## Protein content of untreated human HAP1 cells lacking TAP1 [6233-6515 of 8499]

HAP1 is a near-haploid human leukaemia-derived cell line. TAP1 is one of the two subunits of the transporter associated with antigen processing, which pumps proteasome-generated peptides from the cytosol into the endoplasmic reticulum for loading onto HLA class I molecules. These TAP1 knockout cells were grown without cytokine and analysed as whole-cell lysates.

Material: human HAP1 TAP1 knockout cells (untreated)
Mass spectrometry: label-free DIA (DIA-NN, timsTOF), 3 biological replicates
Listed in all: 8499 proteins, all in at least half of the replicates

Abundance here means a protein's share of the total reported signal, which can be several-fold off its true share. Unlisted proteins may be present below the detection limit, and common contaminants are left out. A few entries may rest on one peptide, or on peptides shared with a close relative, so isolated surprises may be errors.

| rank | gene name | protein name | share (ppm) | found in |
| --- | --- | --- | --- | --- |
| 6233 | ZNF644 | Zinc finger protein 644 | 20 | 3/3 |
| 6234 | ZEB2 | Zinc finger E-box-binding homeobox 2 | 20 | 3/3 |
| 6235 | TADA2B | Transcriptional adapter 2-beta | 20 | 3/3 |
| 6236 | ADCY9 | Adenylate cyclase type 9 | 20 | 3/3 |
| 6237 | HAAO | 3-hydroxyanthranilate 3,4-dioxygenase | 20 | 3/3 |
| 6238 | SNX11 | Sorting nexin-11 | 20 | 3/3 |
| 6239 | FAM110A | Protein FAM110A | 20 | 3/3 |
| 6240 | SKA2 | Spindle and kinetochore-associated protein 2 | 20 | 3/3 |
| 6241 | NRDE2 | Nuclear exosome regulator NRDE2 | 20 | 3/3 |
| 6242 | GPRIN1 | G protein-regulated inducer of neurite outgrowth 1 | 20 | 3/3 |
| 6243 | GOLM2 | Protein GOLM2 | 20 | 3/3 |
| 6244 | SLC20A2 | Sodium-dependent phosphate transporter 2 | 20 | 3/3 |
| 6245 | ABHD17A | Alpha/beta hydrolase domain-containing protein 17A | 20 | 3/3 |
| 6246 | STK32C | Serine/threonine-protein kinase 32C | 20 | 3/3 |
| 6247 | CHN1 | N-chimaerin | 20 | 3/3 |
| 6248 | SLC20A1 | Sodium-dependent phosphate transporter 1 | 20 | 3/3 |
| 6249 | ELOVL4 | Very long chain fatty acid elongase 4 | 20 | 3/3 |
| 6250 | MAPK6 | Mitogen-activated protein kinase 6 | 20 | 3/3 |
| 6251 | RRAS | Ras-related protein R-Ras | 20 | 3/3 |
| 6252 | VMA12 | Vacuolar ATPase assembly protein VMA12 | 20 | 3/3 |
| 6253 | KLHDC2 | Kelch domain-containing protein 2 | 20 | 3/3 |
| 6254 | RSPRY1 | RING finger and SPRY domain-containing protein 1 | 20 | 3/3 |
| 6255 | CAMK4 | Calcium/calmodulin-dependent protein kinase type IV | 20 | 3/3 |
| 6256 | CTTNBP2 | Cortactin-binding protein 2 | 20 | 3/3 |
| 6257 | RLIM | E3 ubiquitin-protein ligase RLIM | 20 | 3/3 |
| 6258 | MEIOC | Meiosis-specific coiled-coil domain-containing protein MEIOC | 20 | 3/3 |
| 6259 | TET1 | Methylcytosine dioxygenase TET1 | 20 | 3/3 |
| 6260 | ADGRL1 | Adhesion G protein-coupled receptor L1 | 20 | 3/3 |
| 6261 | CHKB | Choline/ethanolamine kinase | 20 | 3/3 |
| 6262 | TNFRSF10A | Tumor necrosis factor receptor superfamily member 10A | 20 | 3/3 |
| 6263 | LIG4 | DNA ligase 4 | 20 | 3/3 |
| 6264 | PHLDB1 | Pleckstrin homology-like domain family B member 1 | 20 | 3/3 |
| 6265 | BRWD1 | Bromodomain and WD repeat-containing protein 1 | 20 | 3/3 |
| 6266 | PCNT | Pericentrin | 20 | 3/3 |
| 6267 | DNAAF2 | Protein kintoun | 20 | 3/3 |
| 6268 | TRMT61B | tRNA (adenine(58)-N(1))-methyltransferase, mitochondrial | 20 | 3/3 |
| 6269 | ERCC5 | DNA excision repair protein ERCC-5 | 20 | 3/3 |
| 6270 | SIPA1L3 | Signal-induced proliferation-associated 1-like protein 3 | 20 | 3/3 |
| 6271 | SOX5 | Transcription factor SOX-5 | 20 | 3/3 |
| 6272 | MSRA | Mitochondrial peptide methionine sulfoxide reductase | 20 | 3/3 |
| 6273 | CYP20A1 | Cytochrome P450 20A1 | 20 | 3/3 |
| 6274 | ZDHHC5 | Palmitoyltransferase ZDHHC5 | 20 | 3/3 |
| 6275 | NFIX | Nuclear factor 1 X-type | 20 | 3/3 |
| 6276 | GYPC | Glycophorin-C | 20 | 3/3 |
| 6277 | KLHDC3 | Kelch domain-containing protein 3 | 20 | 3/3 |
| 6278 | SASH1 | SAM and SH3 domain-containing protein 1 | 20 | 3/3 |
| 6279 | RCAN1 | Calcipressin-1 | 20 | 3/3 |
| 6280 | KLHL11 | Kelch-like protein 11 | 20 | 3/3 |
| 6281 | CHSY1 | Chondroitin sulfate synthase 1 | 20 | 3/3 |
| 6282 | CCDC28B | Coiled-coil domain-containing protein 28B | 20 | 3/3 |
| 6283 | ASB1 | Ankyrin repeat and SOCS box protein 1 | 20 | 3/3 |
| 6284 | RBAK | RB-associated KRAB zinc finger protein | 20 | 3/3 |
| 6285 | FOXO3 | Forkhead box protein O3 | 20 | 3/3 |
| 6286 | LRRC8C | Volume-regulated anion channel subunit LRRC8C | 20 | 3/3 |
| 6287 | FAAP100 | Fanconi anemia core complex-associated protein 100 | 20 | 3/3 |
| 6288 | C1GALT1C1 | C1GALT1-specific chaperone 1 | 20 | 3/3 |
| 6289 | RPP40 | Ribonuclease P protein subunit p40 | 20 | 3/3 |
| 6290 | VPS13D | Intermembrane lipid transfer protein VPS13D | 20 | 3/3 |
| 6291 | EIF2AK3 | Eukaryotic translation initiation factor 2-alpha kinase 3 | 20 | 3/3 |
| 6292 | KPTN | KICSTOR complex protein kaptin | 20 | 3/3 |
| 6293 | RAB11FIP5 | Rab11 family-interacting protein 5 | 20 | 3/3 |
| 6294 | MTERF1 | Transcription termination factor 1, mitochondrial | 20 | 3/3 |
| 6295 | DHRS3 | Short-chain dehydrogenase/reductase 3 | 20 | 3/3 |
| 6296 | SPRYD7 | SPRY domain-containing protein 7 | 20 | 3/3 |
| 6297 | MTCL1 | Microtubule cross-linking factor 1 | 20 | 3/3 |
| 6298 | MGAT1 | Alpha-1,3-mannosyl-glycoprotein 2-beta-N-acetylglucosaminyltransferase | 19 | 3/3 |
| 6299 | KAT6A | Histone acetyltransferase KAT6A | 19 | 3/3 |
| 6300 | KAT14 | Cysteine-rich protein 2-binding protein | 19 | 3/3 |
| 6301 | ADAT3 | Probable inactive tRNA-specific adenosine deaminase-like protein 3 | 19 | 3/3 |
| 6302 | CCDC127 | Coiled-coil domain-containing protein 127 | 19 | 3/3 |
| 6303 | TRIO | Triple functional domain protein | 19 | 3/3 |
| 6304 | SIRPA | Tyrosine-protein phosphatase non-receptor type substrate 1 | 19 | 3/3 |
| 6305 | IFT122 | Intraflagellar transport protein 122 homolog | 19 | 3/3 |
| 6306 | SLC26A2 | Sulfate transporter | 19 | 3/3 |
| 6307 | CECR2 | Chromatin remodeling regulator CECR2 | 19 | 3/3 |
| 6308 | CNOT6L | CCR4-NOT transcription complex subunit 6-like | 19 | 3/3 |
| 6309 | MCOLN3 | Mucolipin-3 | 19 | 3/3 |
| 6310 | INPP5K | Inositol polyphosphate 5-phosphatase K | 19 | 3/3 |
| 6311 | PEX7 | Peroxisomal targeting signal 2 receptor | 19 | 3/3 |
| 6312 | SMIM26 | Small integral membrane protein 26 | 19 | 3/3 |
| 6313 | UBE2D2 | Ubiquitin-conjugating enzyme E2 D2 | 19 | 2/3 |
| 6314 | GGCX | Vitamin K-dependent gamma-carboxylase | 19 | 3/3 |
| 6315 | BLZF1 | Golgin-45 | 19 | 3/3 |
| 6316 | AFG1L | AFG1-like ATPase | 19 | 3/3 |
| 6317 | RCOR2 | REST corepressor 2 | 19 | 3/3 |
| 6318 | PRXL2C | Peroxiredoxin-like 2C | 19 | 3/3 |
| 6319 | MOB3B | MOB kinase activator 3B | 19 | 3/3 |
| 6320 | SECISBP2L | Selenocysteine insertion sequence-binding protein 2-like | 19 | 3/3 |
| 6321 | WASF3 | Actin-binding protein WASF3 | 19 | 3/3 |
| 6322 | MZT1 | Mitotic-spindle organizing protein 1 | 19 | 3/3 |
| 6323 | MAPK7 | Mitogen-activated protein kinase 7 | 19 | 3/3 |
| 6324 | BMP2K | BMP-2-inducible protein kinase | 19 | 3/3 |
| 6325 | LMBRD2 | G-protein coupled receptor-associated protein LMBRD2 | 19 | 3/3 |
| 6326 | ORC1 | Origin recognition complex subunit 1 | 19 | 3/3 |
| 6327 | FAM241B | Protein FAM241B | 19 | 3/3 |
| 6328 | FAM118B | Protein FAM118B | 19 | 3/3 |
| 6329 | TCF3 | Transcription factor E2-alpha | 19 | 3/3 |
| 6330 | NEK4 | Serine/threonine-protein kinase Nek4 | 19 | 3/3 |
| 6331 | CDC42SE2 | CDC42 small effector protein 2 | 19 | 3/3 |
| 6332 | EFR3B | Protein EFR3 homolog B | 19 | 3/3 |
| 6333 | PAAT | ATPase PAAT | 19 | 3/3 |
| 6334 | SMG7 | Nonsense-mediated mRNA decay factor SMG7 | 19 | 3/3 |
| 6335 | ELAC1 | Zinc phosphodiesterase ELAC protein 1 | 19 | 3/3 |
| 6336 | DIPK1B | Divergent protein kinase domain 1B | 19 | 3/3 |
| 6337 | GPBP1 | Vasculin | 19 | 3/3 |
| 6338 | ENPP4 | Bis(5'-adenosyl)-triphosphatase ENPP4 | 19 | 3/3 |
| 6339 | CA5B | Carbonic anhydrase 5B, mitochondrial | 19 | 3/3 |
| 6340 | HMGN3 | High mobility group nucleosome-binding domain-containing protein 3 | 19 | 3/3 |
| 6341 | CHKA | Choline kinase alpha | 19 | 3/3 |
| 6342 | UBE3D | E3 ubiquitin-protein ligase E3D | 19 | 3/3 |
| 6343 | GNPTAB | N-acetylglucosamine-1-phosphotransferase subunits alpha/beta | 19 | 3/3 |
| 6344 | MEIS2 | Homeobox protein Meis2 | 19 | 3/3 |
| 6345 | SFXN3 | Sideroflexin-3 | 19 | 3/3 |
| 6346 | HELZ2 | 3'-5' exoribonuclease HELZ2 | 19 | 3/3 |
| 6347 | ELOVL1 | Very long chain fatty acid elongase 1 | 19 | 3/3 |
| 6348 | C1GALT1 | Glycoprotein-N-acetylgalactosamine 3-beta-galactosyltransferase 1 | 19 | 3/3 |
| 6349 | MTMR4 | Phosphatidylinositol-3,5-bisphosphate 3-phosphatase MTMR4 | 19 | 3/3 |
| 6350 | GLUD2 | Glutamate dehydrogenase 2, mitochondrial | 19 | 3/3 |
| 6351 | TCTN3 | Tectonic-3 | 19 | 3/3 |
| 6352 | TENM3 | Teneurin-3 | 19 | 3/3 |
| 6353 | YPEL5 | Protein yippee-like 5 | 19 | 3/3 |
| 6354 | S100A9 | Protein S100-A9 | 19 | 3/3 |
| 6355 | S100PBP | S100P-binding protein | 19 | 3/3 |
| 6356 | TET2 | Methylcytosine dioxygenase TET2 | 19 | 3/3 |
| 6357 | ZDHHC7 | Palmitoyltransferase ZDHHC7 | 19 | 3/3 |
| 6358 | JADE1 | Protein Jade-1 | 19 | 3/3 |
| 6359 | FBXO42 | F-box only protein 42 | 19 | 3/3 |
| 6360 | CHD9 | Chromodomain-helicase-DNA-binding protein 9 | 19 | 3/3 |
| 6361 | SENP6 | Sentrin-specific protease 6 | 19 | 3/3 |
| 6362 | CEBPB | CCAAT/enhancer-binding protein beta | 19 | 3/3 |
| 6363 | RBM41 | RNA-binding protein 41 | 19 | 3/3 |
| 6364 | UBL5 | Ubiquitin-like protein 5 | 19 | 3/3 |
| 6365 | HSPBAP1 | HSPB1-associated protein 1 | 19 | 3/3 |
| 6366 | APBA2 | Amyloid-beta A4 precursor protein-binding family A member 2 | 19 | 3/3 |
| 6367 | SPOP | Speckle-type POZ protein | 19 | 3/3 |
| 6368 | LMCD1 | LIM and cysteine-rich domains protein 1 | 19 | 3/3 |
| 6369 | ZEB1 | Zinc finger E-box-binding homeobox 1 | 19 | 3/3 |
| 6370 | ARAP3 | Arf-GAP with Rho-GAP domain, ANK repeat and PH domain-containing protein 3 | 19 | 3/3 |
| 6371 | TMBIM1 | Protein lifeguard 3 | 19 | 3/3 |
| 6372 | MMACHC | Cyanocobalamin reductase / alkylcobalamin dealkylase | 19 | 3/3 |
| 6373 | PTTG1IP | Pituitary tumor-transforming gene 1 protein-interacting protein | 19 | 3/3 |
| 6374 | ARHGAP45 | Rho GTPase-activating protein 45 | 19 | 3/3 |
| 6375 | TCIRG1 | V-type proton ATPase 116 kDa subunit a 3 | 19 | 3/3 |
| 6376 | RNASEH1 | Ribonuclease H1 | 19 | 3/3 |
| 6377 | FRMD8 | FERM domain-containing protein 8 | 19 | 3/3 |
| 6378 | CLIP2 | CAP-Gly domain-containing linker protein 2 | 19 | 3/3 |
| 6379 | PYCARD | Apoptosis-associated speck-like protein containing a CARD | 19 | 3/3 |
| 6380 | AP4S1 | AP-4 complex subunit sigma-1 | 19 | 3/3 |
| 6381 | POF1B | Protein POF1B | 19 | 3/3 |
| 6382 | TXNDC16 | Thioredoxin domain-containing protein 16 | 19 | 3/3 |
| 6383 | PPP1R3D | Protein phosphatase 1 regulatory subunit 3D | 19 | 3/3 |
| 6384 | LPGAT1 | Acyl-CoA:lysophosphatidylglycerol acyltransferase 1 | 19 | 3/3 |
| 6385 | MKNK2 | MAP kinase-interacting serine/threonine-protein kinase 2 | 19 | 3/3 |
| 6386 | TMEM120A | Transmembrane protein 120A | 19 | 3/3 |
| 6387 | LRRC8E | Volume-regulated anion channel subunit LRRC8E | 19 | 3/3 |
| 6388 | SLC43A1 | Large neutral amino acids transporter small subunit 3 | 19 | 3/3 |
| 6389 | ACBD7 | Acyl-CoA-binding domain-containing protein 7 | 19 | 3/3 |
| 6390 | PROSER1 | Proline and serine-rich protein 1 | 19 | 3/3 |
| 6391 | MALSU1 | Mitochondrial assembly of ribosomal large subunit protein 1 | 19 | 3/3 |
| 6392 | EEF1AKMT1 | EEF1A lysine methyltransferase 1 | 19 | 3/3 |
| 6393 | LGALS7 | Galectin-7 | 19 | 3/3 |
| 6394 | VPS13B | Intermembrane lipid transfer protein VPS13B | 19 | 3/3 |
| 6395 | CDS2 | Phosphatidate cytidylyltransferase 2 | 19 | 3/3 |
| 6396 | CMC4 | Cx9C motif-containing protein 4 | 19 | 3/3 |
| 6397 | IFT88 | Intraflagellar transport protein 88 homolog | 19 | 3/3 |
| 6398 | PRPF18 | Pre-mRNA-splicing factor 18 | 19 | 3/3 |
| 6399 | NAT1 | Arylamine N-acetyltransferase 1 | 19 | 3/3 |
| 6400 | TTC21B | Tetratricopeptide repeat protein 21B | 19 | 3/3 |
| 6401 | RAD17 | Cell cycle checkpoint protein RAD17 | 19 | 3/3 |
| 6402 | TICRR | Treslin | 19 | 3/3 |
| 6403 | HABP4 | Intracellular hyaluronan-binding protein 4 | 19 | 3/3 |
| 6404 | ZNF581 | Zinc finger protein 581 | 19 | 3/3 |
| 6405 | PPM1L | Protein phosphatase 1L | 19 | 3/3 |
| 6406 | UBE2J2 | Ubiquitin-conjugating enzyme E2 J2 | 19 | 3/3 |
| 6407 | ZNF629 | Zinc finger protein 629 | 19 | 3/3 |
| 6408 | MRM2 | rRNA methyltransferase 2, mitochondrial | 19 | 3/3 |
| 6409 | PUSL1 | tRNA pseudouridine synthase-like 1 | 19 | 3/3 |
| 6410 | CCDC117 | Coiled-coil domain-containing protein 117 | 19 | 3/3 |
| 6411 | N4BP2L2 | NEDD4-binding protein 2-like 2 | 19 | 3/3 |
| 6412 | PHAF1 | Phagosome assembly factor 1 | 19 | 3/3 |
| 6413 | LRCH3 | DISP complex protein LRCH3 | 18 | 3/3 |
| 6414 | SNX14 | Sorting nexin-14 | 18 | 3/3 |
| 6415 | BCAS3 | BCAS3 microtubule associated cell migration factor | 18 | 3/3 |
| 6416 | CINP | Cyclin-dependent kinase 2-interacting protein | 18 | 3/3 |
| 6417 | PTS | 6-pyruvoyl tetrahydrobiopterin synthase | 18 | 3/3 |
| 6418 | DYNC2LI1 | Cytoplasmic dynein 2 light intermediate chain 1 | 18 | 3/3 |
| 6419 | ARG1 | Arginase-1 | 18 | 3/3 |
| 6420 | EPHB3 | Ephrin type-B receptor 3 | 18 | 3/3 |
| 6421 | PNPLA2 | Patatin-like phospholipase domain-containing protein 2 | 18 | 3/3 |
| 6422 | GMIP | GEM-interacting protein | 18 | 3/3 |
| 6423 | ANO10 | Anoctamin-10 | 18 | 3/3 |
| 6424 | FAM3A | Protein FAM3A | 18 | 3/3 |
| 6425 | TBC1D22B | TBC1 domain family member 22B | 18 | 3/3 |
| 6426 | MND1 | Meiotic nuclear division protein 1 homolog | 18 | 3/3 |
| 6427 | KDM8 | Bifunctional peptidase and arginyl-hydroxylase JMJD5 | 18 | 3/3 |
| 6428 | KCTD1 | BTB/POZ domain-containing protein KCTD1 | 18 | 3/3 |
| 6429 | PPP2R5A | Serine/threonine-protein phosphatase 2A 56 kDa regulatory subunit alpha isoform | 18 | 3/3 |
| 6430 | PIGH | Phosphatidylinositol N-acetylglucosaminyltransferase subunit H | 18 | 2/3 |
| 6431 | MKS1 | Tectonic-like complex member MKS1 | 18 | 3/3 |
| 6432 | POLK | DNA polymerase kappa | 18 | 3/3 |
| 6433 | RTTN | Rotatin | 18 | 3/3 |
| 6434 | GRM1 | Metabotropic glutamate receptor 1 | 18 | 3/3 |
| 6435 | ABL2 | Tyrosine-protein kinase ABL2 | 18 | 3/3 |
| 6436 | MEGF9 | Multiple epidermal growth factor-like domains protein 9 | 18 | 3/3 |
| 6437 | UBE2F | NEDD8-conjugating enzyme UBE2F | 18 | 3/3 |
| 6438 | ARL6 | ADP-ribosylation factor-like protein 6 | 18 | 3/3 |
| 6439 | WNK3 | Serine/threonine-protein kinase WNK3 | 18 | 3/3 |
| 6440 | PRPF40B | Pre-mRNA-processing factor 40 homolog B | 18 | 3/3 |
| 6441 | HOMEZ | Homeobox and leucine zipper protein Homez | 18 | 3/3 |
| 6442 | TRHDE | Thyrotropin-releasing hormone-degrading ectoenzyme | 18 | 3/3 |
| 6443 | ARHGAP10 | Rho GTPase-activating protein 10 | 18 | 3/3 |
| 6444 | VPS54 | Vacuolar protein sorting-associated protein 54 | 18 | 3/3 |
| 6445 | TLCD4 | TLC domain-containing protein 4 | 18 | 3/3 |
| 6446 | MTG1 | Mitochondrial ribosome-associated GTPase 1 | 18 | 3/3 |
| 6447 | ATXN7L3B | Ataxin-7-like protein 3B | 18 | 3/3 |
| 6448 | EHBP1L1 | EH domain-binding protein 1-like protein 1 | 18 | 3/3 |
| 6449 | CACNB2 | Voltage-dependent L-type calcium channel subunit beta-2 | 18 | 3/3 |
| 6450 | PEX10 | Peroxisome biogenesis factor 10 | 18 | 3/3 |
| 6451 | DCAF16 | DDB1- and CUL4-associated factor 16 | 18 | 3/3 |
| 6452 | POU3F2 | POU domain, class 3, transcription factor 2 | 18 | 3/3 |
| 6453 | RPS6KA5 | Ribosomal protein S6 kinase alpha-5 | 18 | 2/3 |
| 6454 | CFAP36 | Cilia- and flagella-associated protein 36 | 18 | 3/3 |
| 6455 | TSC22D4 | TSC22 domain family protein 4 | 18 | 3/3 |
| 6456 | GTF2A1 | Transcription initiation factor IIA subunit 1 | 18 | 3/3 |
| 6457 | FBXL12 | F-box/LRR-repeat protein 12 | 18 | 3/3 |
| 6458 | SLC4A2 | Anion exchange protein 2 | 18 | 3/3 |
| 6459 | NDUFA3 | NADH dehydrogenase [ubiquinone] 1 alpha subcomplex subunit 3 | 18 | 3/3 |
| 6460 | SMAD5 | Mothers against decapentaplegic homolog 5 | 18 | 3/3 |
| 6461 | SLC43A3 | Equilibrative nucleobase transporter 1 | 18 | 3/3 |
| 6462 | ZNF91 | Zinc finger protein 91 | 18 | 3/3 |
| 6463 | ZNF146 | Zinc finger protein OZF | 18 | 3/3 |
| 6464 | DNM1 | Dynamin-1 | 18 | 3/3 |
| 6465 | SASS6 | Spindle assembly abnormal protein 6 homolog | 18 | 3/3 |
| 6466 | DMAC1 | Distal membrane-arm assembly complex protein 1 | 18 | 3/3 |
| 6467 | WNT5A | Protein Wnt-5a | 18 | 3/3 |
| 6468 | IGF1R | Insulin-like growth factor 1 receptor | 18 | 3/3 |
| 6469 | ZNF595 | Zinc finger protein 595 | 18 | 3/3 |
| 6470 | FOXJ3 | Forkhead box protein J3 | 18 | 3/3 |
| 6471 | LIN37 | Protein lin-37 homolog | 18 | 3/3 |
| 6472 | PNISR | Arginine/serine-rich protein PNISR | 18 | 3/3 |
| 6473 | TMEM245 | Transmembrane protein 245 | 18 | 3/3 |
| 6474 | HSP90AA4P | Putative heat shock protein HSP 90-alpha A4 | 18 | 2/3 |
| 6475 | MTHFR | Methylenetetrahydrofolate reductase (NADPH) | 18 | 3/3 |
| 6476 | TMEM164 | Transmembrane protein 164 | 18 | 3/3 |
| 6477 | IL17RA | Interleukin-17 receptor A | 18 | 3/3 |
| 6478 | GLRX | Glutaredoxin-1 | 18 | 3/3 |
| 6479 | KRIT1 | Krev interaction trapped protein 1 | 18 | 3/3 |
| 6480 | ACYP2 | Acylphosphatase-2 | 18 | 3/3 |
| 6481 | CNPY4 | Protein canopy homolog 4 | 18 | 3/3 |
| 6482 | PCBP3 | Poly(rC)-binding protein 3 | 18 | 3/3 |
| 6483 | ECHDC3 | Enoyl-CoA hydratase domain-containing protein 3, mitochondrial | 18 | 3/3 |
| 6484 | CPLX1 | Complexin-1 | 18 | 3/3 |
| 6485 | TOX | Thymocyte selection-associated high mobility group box protein TOX | 18 | 3/3 |
| 6486 | ZFAND3 | AN1-type zinc finger protein 3 | 18 | 3/3 |
| 6487 | GGT7 | Glutathione hydrolase 7 | 18 | 3/3 |
| 6488 | PXK | PX domain-containing protein kinase-like protein | 18 | 3/3 |
| 6489 | SERPINF1 | Pigment epithelium-derived factor | 18 | 3/3 |
| 6490 | GPATCH2 | G patch domain-containing protein 2 | 18 | 3/3 |
| 6491 | LEPROTL1 | Leptin receptor overlapping transcript-like 1 | 18 | 3/3 |
| 6492 | PTPRU | Receptor-type tyrosine-protein phosphatase U | 18 | 3/3 |
| 6493 | BRD9 | Bromodomain-containing protein 9 | 18 | 3/3 |
| 6494 | MT-ND5 | NADH-ubiquinone oxidoreductase chain 5 | 18 | 3/3 |
| 6495 | CEP20 | Centrosomal protein 20 | 18 | 3/3 |
| 6496 | HSBP1 | Heat shock factor-binding protein 1 | 18 | 3/3 |
| 6497 | NPRL3 | GATOR1 complex protein NPRL3 | 18 | 3/3 |
| 6498 | LPIN3 | Phosphatidate phosphatase LPIN3 | 18 | 3/3 |
| 6499 | TTC13 | Tetratricopeptide repeat protein 13 | 18 | 3/3 |
| 6500 | SMARCAL1 | SWI/SNF-related matrix-associated actin-dependent regulator of chromatin subfamily A-like protein 1 | 18 | 3/3 |
| 6501 | TUBGCP6 | Gamma-tubulin complex component 6 | 18 | 3/3 |
| 6502 | DALRD3 | DALR anticodon-binding domain-containing protein 3 | 18 | 3/3 |
| 6503 | FBXO21 | F-box only protein 21 | 18 | 3/3 |
| 6504 | FBXW4 | F-box/WD repeat-containing protein 4 | 18 | 3/3 |
| 6505 | PEX26 | Peroxisome assembly protein 26 | 18 | 3/3 |
| 6506 | FLCN | Folliculin | 18 | 3/3 |
| 6507 | RADIL | Ras-associating and dilute domain-containing protein | 18 | 3/3 |
| 6508 | ZC2HC1A | Zinc finger C2HC domain-containing protein 1A | 18 | 3/3 |
| 6509 | CDKN2D | Cyclin-dependent kinase 4 inhibitor D | 18 | 3/3 |
| 6510 | MRPL42 | Large ribosomal subunit protein mL42 | 18 | 3/3 |
| 6511 | MPP7 | MAGUK p55 subfamily member 7 | 18 | 3/3 |
| 6512 | SMYD2 | N-lysine methyltransferase SMYD2 | 18 | 3/3 |
| 6513 | CEP170B | Centrosomal protein of 170 kDa protein B | 18 | 3/3 |
| 6514 | MAST4 | Microtubule-associated serine/threonine-protein kinase 4 | 18 | 3/3 |
| 6515 | SERGEF | Secretion-regulating guanine nucleotide exchange factor | 18 | 3/3 |